# SERPINA10 Serpin family A member 10, Equus caballus [F6SUS2]

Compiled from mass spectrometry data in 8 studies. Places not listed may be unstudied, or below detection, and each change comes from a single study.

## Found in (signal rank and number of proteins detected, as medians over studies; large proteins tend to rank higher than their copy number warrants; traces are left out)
  synovial fluid: rank 110 of 670 (1 study)
  blood plasma: rank 47 of 91 (1 study)
  deep digital flexor tendon: rank 1600 of 3900 (1 study)
  right ventricle: rank 1900 of 4600 (1 study)
  right atrium: rank 1700 of 3900 (2 studies, 1700 to 1800)
  superficial digital flexor tendon: rank 1900 of 4600 (1 study)
  left ventricle: rank 2100 of 4500 (1 study)
  left atrium: rank 2000 of 3800 (2 studies, 1900 to 2100)
  common digital extensor tendon: rank 2100 of 3800 (1 study)
  articular cartilage: rank 1900 of 3000 (1 study)

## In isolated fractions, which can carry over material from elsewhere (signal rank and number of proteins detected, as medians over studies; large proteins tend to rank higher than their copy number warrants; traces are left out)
  blood plasma, depleted of abundant proteins: rank 57 of 930 (1 study)
  synovial fluid, depleted of abundant proteins: rank 60 of 280 (1 study)

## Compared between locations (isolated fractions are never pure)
  deep digital flexor tendon vs common digital extensor tendon [Equus caballus]: 1.6-fold higher (n=19)